## Homo sapiens SLC15A4 Solute carrier family 15 member 4 [Q8N697]

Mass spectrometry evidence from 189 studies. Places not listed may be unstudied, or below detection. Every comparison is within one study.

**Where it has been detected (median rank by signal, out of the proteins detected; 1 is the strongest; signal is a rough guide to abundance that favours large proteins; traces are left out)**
* sputum [rank 620 of 2600 (1 study)]
* carotid atherosclerotic plaque [rank 850 of 4400 (1 study)]
* blood neutrophils [rank 1100 of 3800 (9 studies, middle half 720 to 1200)]
* iPSC-derived retinal pigment epithelium [rank 1800 of 7600 (1 study)]
* valve interstitial cells [rank 1900 of 7600 (1 study)]
* neutrophils [rank 1600 of 4100 (2 studies, 1600 to 1700)]
* proximal tubular epithelial cells [rank 2100 of 6400 (1 study)]
* iris [rank 1500 of 2800 (1 study)]
* iPSC-derived astrocytes [rank 2200 of 6000 (2 studies, 1500 to 2900)]
* retinal pigment epithelium [rank 2400 of 7100 (1 study)]
* gingival fibroblasts (Homo sapiens with Human alphaherpesvirus 1) [rank 2100 of 5200 (1 study)]
* tear fluid [rank 1200 of 1800 (1 study)]
* limbal epithelial stem cells [rank 1900 of 4100 (1 study)]
* kidney tubular epithelial cells [rank 2900 of 9200 (1 study)]
* low-density neutrophils [rank 1700 of 3100 (1 study)]
* skin fibroblasts [rank 2500 of 5700 (3 studies, 2000 to 5800)]
* hepatic stellate cells [rank 2700 of 6400 (1 study)]
* monocytes [rank 1800 of 2800 (1 study)]
* astrocytes [rank 2600 of 5600 (1 study)]
* 3D bone model [rank 2000 of 3300 (1 study)]
* monocytes (Homo sapiens with Zika virus) [rank 1900 of 2800 (1 study)]
* blastocyst [rank 2800 of 5800 (1 study)]
* skeletal muscle fibers [rank 2100 of 3200 (1 study)]
* astrocytes (Homo sapiens with Human immunodeficiency virus 1 with Severe acute respiratory syndrome coronavirus 2) [rank 2800 of 5600 (1 study)]
* microglia [rank 3200 of 7200 (1 study)]
* astrocytes (Homo sapiens with Severe acute respiratory syndrome coronavirus 2) [rank 2800 of 5600 (1 study)]
* N/TERT-1 keratinocytes [rank 3300 of 6900 (1 study)]
* dermal fibroblasts [rank 3400 of 7500 (2 studies, 3000 to 3800)]
* JHOC-5 cells [rank 3300 of 6900 (2 studies, 3200 to 3400)]
* CD4+ T cells [rank 3500 of 7700 (1 study)]
* mesenchymal stem cells [rank 3400 of 6800 (1 study)]
* T2 cells [rank 2800 of 4700 (1 study)]
* jejunal enteroids [rank 3400 of 6700 (1 study)]
* umbilical vein endothelial cells [rank 3300 of 6500 (1 study)]
* melanoma [rank 3600 of 7400 (2 studies, 2800 to 4300)]
* renal proximal tubular epithelial cells [rank 3600 of 7500 (1 study)]
* ARPE-19 cells [rank 3800 of 8300 (1 study)]
* renal proximal tubular epithelial cells (Homo sapiens with BK polyomavirus) [rank 3700 of 7500 (1 study)]
* monocyte-derived macrophages [rank 3300 of 5800 (4 studies, 1600 to 4300)]
* pericytes [rank 3500 of 6500 (1 study)]
* AML cells [rank 3400 of 5800 (2 studies, 3200 to 3600)]
* pericytes (Homo sapiens with Severe acute respiratory syndrome coronavirus 2) [rank 3600 of 6500 (1 study)]
* jejunal enterocytes [rank 3500 of 6200 (1 study)]
* cerebral organoids [rank 3900 of 7800 (1 study)]
* liver sinusoidal endothelial cells [rank 3700 of 6800 (1 study)]
* JJN-3 cells [rank 4100 of 8400 (1 study)]
* pericytes (Homo sapiens with Human immunodeficiency virus 1 with Severe acute respiratory syndrome coronavirus 2) [rank 3600 of 6500 (1 study)]
* 1BR3-hTERT cells [rank 3900 of 7400 (1 study)]
* granulosa cells [rank 3400 of 5700 (1 study)]
* iPSC-derived cardioids [rank 3100 of 4600 (1 study)]
* iPSC-derived microglia [rank 3700 of 6500 (1 study)]
* CD8+ CAR-T cells [rank 3700 of 6400 (1 study)]
* fibroblasts [rank 3600 of 6000 (2 studies, 2200 to 5000)]
* pancreatic islets [rank 3200 of 4700 (1 study)]
* RCC4 cells [rank 3700 of 6300 (1 study)]
* foreskin fibroblasts [rank 4400 of 9000 (1 study)]
* K029A cells [rank 3800 of 6600 (1 study)]
* CD4+ CAR-T cells [rank 3400 of 5100 (1 study)]
* HAP1 cells [rank 4000 of 7100 (3 studies, 3500 to 6200)]
* HEK293 cells [rank 4300 of 8300 (6 studies, 2300 to 5900)]
* A549 cells [rank 4100 of 7600 (6 studies, 1700 to 5400)]
* SUM159PT cells [rank 3900 of 6400 (1 study)]
* hepatocytes [rank 3600 of 5200 (1 study)]
* DAOY cells [rank 4200 of 7000 (1 study)]
* Hs 578T cells [rank 3800 of 5800 (1 study)]
* MV4-11 cells [rank 4300 of 7400 (3 studies, 4200 to 5500)]
* thoracic aorta [rank 4100 of 6800 (1 study)]
* lung endothelial cells [rank 4600 of 8500 (1 study)]
* A549 cells (Homo sapiens with Influenza A virus) [rank 4800 of 8800 (2 studies, 3400 to 6100)]
* MCF7 cells [rank 4700 of 8600 (3 studies, 4300 to 5500)]
* kidney endothelial cells [rank 4700 of 8500 (1 study)]
* tumor pericytes [rank 3900 of 5600 (1 study)]
* peripheral blood leukemia cells [rank 3900 of 5600 (1 study)]
* PSN1 cells [rank 4900 of 8900 (1 study)]
* soleus muscle [rank 4000 of 5800 (1 study)]
* aortic endothelial cells [rank 4900 of 8600 (1 study)]
* brain endothelial cells [rank 4800 of 8500 (1 study)]
* RKO cells [rank 4500 of 7300 (1 study)]
* Jurkat cells [rank 4400 of 7000 (2 studies, 3700 to 5200)]
* pancreatic tumor [rank 4600 of 7600 (1 study)]
* A549-hACE2 cells (Homo sapiens with Severe acute respiratory syndrome coronavirus 2) [rank 4300 of 6700 (1 study)]
* A549-hACE2 cells [rank 4400 of 6700 (1 study)]
* liver endothelial cells [rank 4900 of 8400 (1 study)]
* cardiac endothelial cells [rank 4900 of 8400 (1 study)]
* urothelial cells [rank 4700 of 7500 (1 study)]
* skin tumor [rank 4400 of 6500 (1 study)]
* lung tumor [rank 4500 of 6800 (2 studies, 4200 to 4800)]
* blood outgrowth endothelial cells [rank 5000 of 8300 (1 study)]
* SEM cells [rank 5000 of 8100 (1 study)]
* embryonic stem cells [rank 5300 of 9000 (1 study)]
* OPM-2 cells [rank 5000 of 8100 (1 study)]
* urothelial cells (Homo sapiens with BK polyomavirus) [rank 4800 of 7500 (1 study)]
* osteoblasts [rank 4700 of 7100 (1 study)]
* OCI-Ly1 cells [rank 5000 of 7900 (1 study)]
* IMR-90 cells [rank 4900 of 7500 (1 study)]
* Huh7 cells [rank 5500 of 9100 (2 studies, 3400 to 7600)]
* iPSC-derived cardiomyocytes [rank 6000 of 11000 (1 study)]
* breast [rank 4900 of 7300 (1 study)]
* EBC-1 cells [rank 4800 of 7100 (1 study)]
* embryoid bodies [rank 5500 of 9000 (1 study)]
* lung [rank 5700 of 9800 (2 studies, 5400 to 6000)]
* iPSC-derived macrophages [rank 4900 of 7200 (2 studies, 3500 to 6300)]
* HT-1080 cells [rank 5400 of 8500 (2 studies, 5300 to 5400)]
* WM239A cells [rank 4900 of 7200 (1 study)]
* HUVEC [rank 5500 of 8900 (2 studies, 5100 to 5900)]
* fibroblasts (Homo sapiens with Murine respirovirus) [rank 5000 of 7300 (1 study)]
* U2OS cells [rank 5700 of 9300 (2 studies, 5200 to 6100)]
* U937 cells [rank 5100 of 7300 (1 study)]
* induced pluripotent stem cells [rank 5300 of 7900 (1 study)]
* MDA-MB-231 cells [rank 5900 of 9400 (3 studies, 4400 to 6200)]
* ovarian tumor [rank 5800 of 8900 (1 study)]
* PC-3 cells [rank 5800 of 9000 (1 study)]
* SU.86.86 cells [rank 5500 of 7900 (1 study)]
* colorectal tumor [rank 6200 of 10000 (1 study)]
* Merkel cell carcinoma xenograft tumor (Homo sapiens with Mus musculus) [rank 6400 of 11000 (1 study)]
* HCT116 cells [rank 6200 of 9600 (2 studies, 4900 to 7400)]
* SK-MEL-28 cells [rank 6600 of 11000 (1 study)]
* SNU-C5 cells (Homo sapiens with Escherichia coli) [rank 6200 of 9100 (1 study)]
* D283 Med cells [rank 6500 of 9600 (1 study)]
* MDA-MB-468 cells [rank 7000 of 11000 (1 study)]
* LS180 cells [rank 7200 of 11000 (1 study)]
* 1321N1 cells [rank 7400 of 11000 (1 study)]

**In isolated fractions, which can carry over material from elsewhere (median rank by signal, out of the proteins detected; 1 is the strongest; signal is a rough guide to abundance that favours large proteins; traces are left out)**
* A549 cells, late endosomes (Homo sapiens with Influenza A virus) [rank 140 of 7200 (1 study)]
* HEK293T cells, lysosomes [rank 320 of 2700 (1 study)]
* ARPE-19 cells, late endosomes [rank 370 of 2400 (1 study)]
* A549 cells, early endosomes (Homo sapiens with Influenza A virus) [rank 660 of 7400 (1 study)]
* SK-N-AS cells, plasma membrane [rank 1000 of 4400 (1 study)]
* vascular smooth muscle cells, extracellular vesicles [rank 1100 of 3900 (1 study)]
* SH-SY5Y cells, plasma membrane [rank 1200 of 4600 (1 study)]
* metastatic melanoma tissue, extracellular vesicles [rank 1600 of 6000 (1 study)]

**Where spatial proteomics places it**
* Golgi apparatus, including endosome and lysosome [HCC827 cells, MCF7 cells, NCI-H322 cells, U251 cells]
* lysosome [HEK293 cells, A549 cells]

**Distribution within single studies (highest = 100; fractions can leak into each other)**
* kidney cancer cell lines 100, biliary tract cancer cell lines 98, central nervous system cancer cell lines 86, upper aerodigestive tract cancer cell lines 74, down to prostate cancer cell lines 38
* BT-549 cells 100, MCF7 cells 47, LCC2 cells 44, HCC1937 cells 39, down to HCC1569 cells 15
* BT-549 cells 100, MDA-MB-231 cells 73, MDA-MB-468 cells 65, MDA-MB-453 cells 58, down to HCC2157 cells 34
* foreskin fibroblasts 100, embryoid bodies 57, embryonic stem cells 54
* EBV B lymphoblastoid cells cell surface 100, RS4;11 cells cell surface 42, BEL-1 cells cell surface 20
* SK-MEL-1 cells 100, SK-MEL-3 cells 35, G-361 cells 19, RPMI-7951 cells 15, down to SH-4 cells 13
* CCRF-SB cells 100, COG-LL-402h cells 92, COG-LL-356h cells 81, COG-LL-355h cells 77, down to COG-LL-394h cells 10
* fractions of MDA-MB-231 cells: small extracellular vesicles 100, blebbisomes 62, motile vesicles 51, large extracellular vesicles 41

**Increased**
* 6 Gy irradiation (48 h) vs untreated, in PBRM1 knockout cells [human 1BR3-hTERT immortalized fibroblasts]: 1.3x (n=2)
* 3D culture vs 2D adherent culture, control shGFP cells [human A673 Ewing sarcoma cells]: 1.4x (n=3)
* 1% O2 vs 20% O2 for 7 days [primary human coronary artery endothelial cells cultured for 7 days]: quantified only in 1% O2 (n=5)
* conversion into adipocyte-like cells vs non-converted fibroblasts [normal human dermal fibroblasts cultured in vitro]: 2.1x (n=6)
* gefitinib-resistant HCC827/GR vs parental HCC827 [human HCC827 lung adenocarcinoma cells]: 5.7x (n=3)
* hypoxia (1% O2, 1 week) vs normoxia (21% O2) [human HEK293 wild-type cells]: 1.8x (n=3)
* chronic heat stress 39 °C for 4 days vs 37 °C, wild type [human HEK293T cells]: 1.5x (n=3)
* Torin2 (24 h) vs DMSO [human HMC3 microglial cells]: 1.9x (n=3)
* day 17 of differentiation vs day 0 [human induced pluripotent stem cells differentiated into keratinocytes in culture]: 1.6x (n=5)
* day 4 of differentiation vs day 0 iPSCs [human Ff-I01 iPSCs differentiated into hepatocyte-like cells in 2D culture]: 1.7x (n=2)
* day 7 of differentiation vs day 0 iPSCs [human Ff-I01 iPSCs differentiated into hepatocyte-like cells in 2D culture]: 1.6x (n=3)
* day 17 of differentiation vs day 0 iPSCs [human Ff-I01 iPSCs differentiated into hepatocyte-like cells in 2D culture]: 2x (n=2)
* day 21 of differentiation vs day 0 iPSCs [human Ff-I01 iPSCs differentiated into hepatocyte-like cells in 2D culture]: 1.5x (n=3)
* lung tumor vs normal tumor-adjacent tissue [lung tissue of non-small cell lung cancer patients]: 1.6x (n=25)
* palbociclib (7 days) vs DMSO, in serum-containing medium [human MDA-MB-231 breast cancer cells]: 1.4x (n=2)
* crenolanib plus HPI-1 combination vs DMSO control [human MOLM-14 acute myeloid leukemia cells]: 1.7x (n=3)
* RMC-7977 (168 h) vs DMSO [human PANC-1 pancreatic cancer cells]: 2.8x (n=3)
* PC3 prostate cancer cells vs benign RWPE-1 cells, both in MEM [human PC3 prostate cancer cells vs human RWPE-1 benign prostate epithelial cells]: 1.7x (n=3)
* day 18 vs day 0 of neuronal induction, 3D culture [human ReNcell neural stem cells differentiated into neurons]: 1.5x (n=2)
* TBXT-inhibiting DARPin D4 vs control DARPin E3_5, both with non-targeting sgRNA [human UM-Chor1 chordoma cells expressing Cas9]: 1.6x (n=3)

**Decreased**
* SARS-CoV-2 infection (24 h) vs uninfected [human A549-ACE2 cells]: 1.4x (n=2)
* EBV infection (4 days) vs uninfected [primary B cells isolated from human peripheral blood and cultured]: 1.4x (n=3)
* 25 µM mitragynine (24 h) vs DMSO vehicle [human HT-29 colorectal adenocarcinoma cells]: quantified only in vehicle control (n=5)
* 50 µM mitragynine (24 h) vs DMSO vehicle [human HT-29 colorectal adenocarcinoma cells]: quantified only in vehicle control (n=5)
* day 2 vs day 0 of neuronal differentiation [H9 human embryonic stem cells differentiating into induced neurons by NGN2 induction]: 1.5x (n=2)
* day 4 vs day 0 of neuronal differentiation [H9 human embryonic stem cells differentiating into induced neurons by NGN2 induction]: 1.9x (n=2)
* day 6 vs day 0 of neuronal differentiation [H9 human embryonic stem cells differentiating into induced neurons by NGN2 induction]: 2x (n=2)
* day 8 vs day 0 of neuronal differentiation [H9 human embryonic stem cells differentiating into induced neurons by NGN2 induction]: 2.4x (n=2); this study has 2 more such comparisons
* iPSC 201B7 vs parental dermal fibroblasts [human induced pluripotent stem cells 201B7 vs human dermal fibroblasts HDF1388 in culture]: 4.1x (n=3)
* chronic BRAF-inhibitor resistant vs parental, both DMSO-treated [human K029A melanoma cells]: 2.8x (n=3)
* ATP6V1E1 knockdown vs non-targeting control [lysosomes isolated by Lyso-IP from human K562 CRISPRi cells (total lysosomal extract)]: 1.9x (n=3)
* 48 h after enzymatic dissociation vs undissociated monolayer [human induced pluripotent stem cell-derived retinal pigment epithelium monolayers]: 1.5x (n=3)
* rosiglitazone vs DMSO (8 days) [in vitro differentiated human SGBS adipocytes]: 1.5x (n=3)
* prostratin vs untreated [human U937 promonocytic cells]: 1.4x (n=3)
* reconditioning with whole blood vs decellularized [tissue-engineered human veins]: 1.8x (n=15)

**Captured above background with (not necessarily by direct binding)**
* CLN3-HA pull-down in complete medium vs control pull-down [anti-HA immunoprecipitates from human ARPE19 cells with doxycycline-inducible CLN3-HA]: quantified only in CLN3 basal (n=3)
* CLN3-HA pull-down under starvation vs control pull-down [anti-HA immunoprecipitates from human ARPE19 cells with doxycycline-inducible CLN3-HA]: quantified only in CLN3 starved (n=3)
* TMEM192-3xHA vs TMEM192-2xFLAG IP, in parental cells [lysosome immunoprecipitations from human 293T cells expressing tagged TMEM192]: quantified only in PAR HA LysoIP (n=4)
* TMEM192-3xHA vs TMEM192-2xFLAG IP, in TECPR2 mutant cells [lysosome immunoprecipitations from human 293T cells expressing tagged TMEM192]: quantified only in MUT HA LysoIP (n=4)
* lysosomal APEX2 (LAMP1) vs cytosolic APEX2 (NES) [streptavidin pull-downs of APEX2-biotinylated proteins from human HEK293T cells]: 6.1x (n=3)
* PP-2 probe (5 µM) vs null probe (20 µM) [biotin-azide Neutravidin pull-downs of photo-crosslinked probe-labelled proteins from human SJSA-1 cells]: quantified only in PP-2 probe (n=4)

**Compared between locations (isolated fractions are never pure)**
* late vs early endosomes, infected without amphotericin B [Homo sapiens A549 cells]: 7.3x higher (n=3)
* membrane/organelle fraction vs cytosol, resting cells [Homo sapiens CD4+ T cells]: 4.5x higher (n=3)
* isolated cerebral vessels vs bulk cortical tissue [cortical brain tissue of healthy adult humans]: 7.1x higher (n=4)
* foreskin fibroblasts vs H9 embryonic stem cells [Homo sapiens]: 1.5x higher (n=3)
* foreskin fibroblasts vs HS980 embryonic stem cells [Homo sapiens]: 1.9x higher (n=3)
* nuclear vs cytoplasmic fraction, mock-infected [Homo sapiens foreskin fibroblasts]: 1.6x higher (n=3)
* MoVes vs small EVs [extracellular vesicles from human MDA-MB-231 breast cancer cells]: 1.9x lower (n=3)
* nucleus vs cytosol [human neural stem cells]: 1.7x lower (n=4)
* RS4;11 B-ALL cells vs EBV B lymphoblastoid cells [Homo sapiens cell surface]: 2.4x lower (n=3)

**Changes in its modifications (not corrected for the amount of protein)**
* K311 ubiquitination (GlyGly-Lys) (Q8N697): SARS-CoV-2 infection (24 h) vs mock [human A549-ACE2 cells]: 7.6x higher (n=4)
* S298 phosphorylation (Q8N697): 10% serum (10 min) vs untreated [human cardiac myocytes (HCM) in culture]: 1.6x lower (n=4)
* S298 phosphorylation (Q8N697): MRTX1257 (24 h) vs DMSO [human MIA PaCa-2 pancreatic cancer cells]: 1.6x higher (n=4)
* S298 phosphorylation (Q8N697): copanlisib plus subasumstat (24 h) vs vehicle control (24 h) [human pancreatic ductal adenocarcinoma cells]: 2.1x higher (n=3)
* S298 phosphorylation (Q8N697): DYRK1B-SFB overexpression (doxycycline, 36 h) vs DYRK1B control line [human RPE1 epithelial cells]: 2.1x higher (n=2)
* S298 phosphorylation (Q8N697): SCF (30 min) vs untreated [human skin-derived mast cells cultured from skin]: 1.7x lower (n=3)
* S298 phosphorylation (Q8N697): SCF (30 min) vs untreated [human skin-derived mast cells cultured from foreskin tissue]: 1.7x lower (n=3)
* S4 phosphorylation (Q8N697): long-term estrogen-deprived (LTED) cells in their own estrogen-free medium vs parental cells in normal medium [human MCF7 breast cancer cells]: 11x lower (n=3)
* S4 phosphorylation (Q8N697): DYRK1B-SFB overexpression (doxycycline, 36 h) vs DYRK1B control line [human RPE1 epithelial cells]: 1.6x lower (n=2)